HM13 – Histocompatibility minor 13, Canis lupus

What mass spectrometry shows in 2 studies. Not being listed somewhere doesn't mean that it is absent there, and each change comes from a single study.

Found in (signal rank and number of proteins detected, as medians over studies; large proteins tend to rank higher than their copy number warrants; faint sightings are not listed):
- endothelial colony-forming cells; rank 1700 of 7200 (1 study)

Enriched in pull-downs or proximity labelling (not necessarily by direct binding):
- anti-GFP pull-downs from MDCK-C7 cells expressing tagged human claudins or GFP | claudin 12 pull-down vs GFP alone | 2.2x (n=4)
- anti-GFP pull-downs from MDCK-C7 cells expressing tagged human claudins or GFP | claudin 15 pull-down vs GFP alone | 2.7x (n=4)
- anti-GFP pull-downs from MDCK-C7 cells expressing tagged human claudins or GFP | claudin 18.1 pull-down vs GFP alone | 3.6x (n=4)
- anti-GFP pull-downs from MDCK-C7 cells expressing tagged human claudins or GFP | claudin 18.2 pull-down vs GFP alone | 2.4x (n=4)
- anti-GFP pull-downs from MDCK-C7 cells expressing tagged human claudins or GFP | claudin 9 pull-down vs GFP alone | 2.2x (n=4)